## Protein disulfide-isomerase A4 (JEQ12_015860), Ovis aries [A0A6P7E144]

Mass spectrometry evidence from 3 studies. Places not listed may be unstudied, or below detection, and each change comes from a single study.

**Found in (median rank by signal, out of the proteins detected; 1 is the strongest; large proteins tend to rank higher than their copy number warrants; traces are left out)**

• liver | #51 of 4800 (1 study)
• lymphatic muscle cells | #100 of 770 (1 study)

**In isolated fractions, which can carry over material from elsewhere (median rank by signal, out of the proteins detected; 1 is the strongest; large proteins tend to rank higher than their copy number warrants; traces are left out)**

• amniotic epithelial cells, culture medium | #200 of 2400 (1 study)